HNRNPH3 Heterogeneous nuclear ribonucleoprotein H3 in Chlorocebus sabaeus

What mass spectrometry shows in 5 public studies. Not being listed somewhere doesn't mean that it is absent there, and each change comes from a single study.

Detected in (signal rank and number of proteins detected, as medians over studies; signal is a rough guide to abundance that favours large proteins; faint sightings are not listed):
- COS-7 cells | #310 of 7900 (1 study)
- Vero E6 cells (Chlorocebus sabaeus with Severe acute respiratory syndrome coronavirus 2) | #1200 of 4300 (4 studies, 370 to 2500)
- Vero E6 cells | #2400 of 5100 (2 studies, 2200 to 2600)